Nrip3 (Nuclear receptor interacting protein 3), Rattus norvegicus

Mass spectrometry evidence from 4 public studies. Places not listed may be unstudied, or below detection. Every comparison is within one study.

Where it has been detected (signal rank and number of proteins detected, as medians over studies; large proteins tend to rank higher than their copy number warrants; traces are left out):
* hippocampus; no. 3100 of 5600 (3 studies, 1700 to 3300)
* spinal cord; no. 4400 of 7100 (1 study)

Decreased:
* NHE6 knockout vs wild type, in hippocampus of 8.5-month-old male rats: 1.5× (n=7)